GA-binding protein subunit beta-1 (Gabpb1) in Mus musculus

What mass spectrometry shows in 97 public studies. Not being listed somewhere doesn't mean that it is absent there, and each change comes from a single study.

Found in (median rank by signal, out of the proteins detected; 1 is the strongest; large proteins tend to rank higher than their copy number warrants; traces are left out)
  naive CD4+ T cells: rank 820 of 4200 (2 studies, 760 to 890)
  Th2 cells: rank 1100 of 7200 (1 study)
  activated CD4+ T cells: rank 1700 of 4600 (2 studies, 1300 to 2000)
  activated splenocytes: rank 2000 of 5000 (1 study)
  hematopoietic progenitor cells: rank 2600 of 6600 (1 study)
  glomerulus: rank 2600 of 6300 (1 study)
  spleen: rank 2600 of 6100 (5 studies, 2000 to 5100)
  thymus: rank 2600 of 5800 (2 studies, 1400 to 3800)
  embryonic cerebral cortex: rank 2500 of 5300 (1 study)
  CD4+ T cells: rank 3100 of 7100 (7 studies, 2000 to 3600)
  bone marrow pro/pre-B cells: rank 2400 of 4200 (1 study)
  natural killer cells: rank 2500 of 4600 (1 study)
  pluripotent stem cells: rank 3100 of 7000 (1 study)
  naive CD8+ T cells: rank 2600 of 4700 (2 studies)
  spermatocytes: rank 3200 of 7000 (1 study)
  blood basophils: rank 2400 of 3700 (1 study)
  microglia: rank 3200 of 6700 (6 studies, 2600 to 5000)
  bone marrow neutrophils: rank 2600 of 3800 (2 studies, 2300 to 2900)
  marginal zone B cells: rank 2900 of 4900 (1 study)
  splenic marginal zone B cells: rank 2900 of 4900 (1 study)
  LM3 cells: rank 3200 of 5800 (1 study)
  heart left ventricle: rank 3000 of 5000 (1 study)
  preMegE bone marrow progenitors: rank 2800 of 4200 (1 study)
  blood progenitor cells: rank 3900 of 8300 (1 study)
  immortalized bone marrow-derived macrophages: rank 3200 of 5100 (1 study)
  brain: rank 4000 of 7900 (2 studies, 1900 to 6100)
  embryonic stem cells: rank 3800 of 7200 (7 studies, 2100 to 4900)
  neocortex: rank 3300 of 5100 (1 study)
  bone marrow inflammatory monocytes: rank 3700 of 6700 (1 study)
  T cells: rank 3800 of 6800 (2 studies, 3000 to 4500)
  spleen B cells: rank 3500 of 5900 (2 studies, 3000 to 4100)
  kidney glomerulus: rank 4400 of 8800 (1 study)
  NIH-3T3 cells: rank 3900 of 6800 (1 study)
  Hepa 1-6 cells: rank 3700 of 6100 (2 studies, 2500 to 4800)
  AML cells: rank 3600 of 5600 (1 study)
  posterior presomitic mesoderm: rank 4100 of 7400 (1 study)
  B cells: rank 3900 of 6500 (3 studies, 1600 to 3900)
  hepatoma cells: rank 4500 of 8600 (1 study)
  retina: rank 4200 of 7500 (2 studies, 4000 to 4400)
  somites: rank 4200 of 7500 (1 study)
  round spermatids: rank 4100 of 7000 (1 study)
  Ba/F3 cells: rank 3600 of 5300 (2 studies, 3200 to 4000)
  mast cells: rank 4000 of 6600 (1 study)
  lung: rank 4200 of 7400 (2 studies, 4200 to 4300)
  anterior presomitic mesoderm: rank 4300 of 7500 (1 study)
  lymph node T cells: rank 4200 of 7000 (1 study)
  colon epithelial cells: rank 4200 of 6800 (1 study)
  spermatogonia: rank 4300 of 7300 (1 study)
  gastruloids: rank 3800 of 5500 (1 study)
  pelvis: rank 4000 of 6100 (1 study)
  embryo head: rank 4500 of 7400 (1 study)
  E0771 cells: rank 4100 of 6000 (1 study)
  MH22a cells: rank 4200 of 6300 (1 study)
  CD8+ T cells: rank 4500 of 7100 (5 studies, 2600 to 5200)
  bone marrow-derived macrophages: rank 4700 of 7800 (1 study)
  BV-2 cells: rank 4600 of 7100 (2 studies, 3700 to 5500)
  femur: rank 4400 of 6200 (1 study)
  forearm bone: rank 4400 of 6400 (1 study)
  IMG microglial cells: rank 4800 of 7300 (1 study)
  cytotoxic T cells: rank 4600 of 6600 (1 study)
  fibroblasts: rank 5100 of 7900 (1 study)
  testis: rank 5900 of 9600 (2 studies, 5700 to 6100)
  ovary: rank 5400 of 7900 (1 study)
  spinal cord macrophages: rank 5700 of 8400 (1 study)
  kidney: rank 6200 of 9400 (2 studies, 5400 to 7000)

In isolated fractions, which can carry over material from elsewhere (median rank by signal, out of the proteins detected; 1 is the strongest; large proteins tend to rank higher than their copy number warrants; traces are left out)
  bone marrow, cytoplasm: rank 400 of 7300 (1 study)
  embryonic stem cells, chromatin: rank 1900 of 7900 (1 study)

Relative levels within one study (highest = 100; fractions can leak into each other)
  thymus 100, spleen 53
  microglia 100, BV-2 cells 12, cultured microglia 6

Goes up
  Lonp1 siRNA knockdown (48 h) vs non-targeting siRNA, in immortalized mouse embryonic fibroblasts: quantified only in LONP1 KD (n=3)
  Lrrc58 siRNA A vs scramble siRNA, in primary hepatocytes isolated from mouse liver, cultured: 1.3-fold (n=5)
  late 2-cell embryo vs late 1-cell embryo, in mouse oocytes and preimplantation embryos: 3.8-fold (n=3)

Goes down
  LPS and IL-4 (24 h) vs naive, in CD19+ B cells sorted from lymph nodes of adult C57BL/6 mice: 2.2-fold (n=3)
  anti-CD40 + IL-4 (40 h) vs naive, in B cells purified from lymph nodes of adult C57BL/6 mice: 2.5-fold (n=3)
  anti-IgM (40 h) vs naive, in B cells purified from lymph nodes of adult C57BL/6 mice: 1.8-fold (n=3)
  anti-IgM + anti-CD40 (40 h) vs naive, in B cells purified from lymph nodes of adult C57BL/6 mice: 2-fold (n=3)
  anti-IgM + anti-CD40 + IL-4 (40 h) vs naive, in B cells purified from lymph nodes of adult C57BL/6 mice: 2.3-fold (n=3)
  anti-IgM + IL-4 (40 h) vs naive, in B cells purified from lymph nodes of adult C57BL/6 mice: 3.2-fold (n=3)
  CD3/CD28 stimulation for 48 h vs not stimulated, Foxk1 knockout, in CD8+ T cells from wild-type mice: 1.8-fold (n=4)
  CYLD-deficient vs wild-type, day 3 of reprogramming, in mouse embryonic fibroblasts and early iPSC colonies during reprogramming with Yamanaka factors: 2-fold (n=3)
  CYLD-deficient vs wild-type, day 4 of reprogramming, in mouse embryonic fibroblasts and early iPSC colonies during reprogramming with Yamanaka factors: 1.7-fold (n=3)
  Elp3 knockout vs control, both with 50 nM rapamycin, in mouse EPP2 pancreatic cancer cells with doxycycline-induced Cas9: 1.7-fold (n=5)
  4 weeks vs 1 week of age, in kidney of C57BL/6J mice: 2.1-fold (n=10)
  Slc6a6 (TauT) knockout vs wild type, in Lin-negative leukemia stem cells sorted from spleens of leukemic mice: 1.7-fold (n=5)
  postnatal day 10 vs day 5, in oocytes isolated from mouse ovaries: 1.7-fold (n=6)
  24 h 2D culture of primary hepatocytes vs whole liver, in primary hepatocytes isolated from liver of adult male C57BL/6NTac mice and 2D-cultured vs liver of adult male C57BL/6NTac mice: quantified only in Liver (n=8)

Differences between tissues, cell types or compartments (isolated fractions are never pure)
  thymus vs spleen, in Mus musculus: 1.6-fold higher (n=3)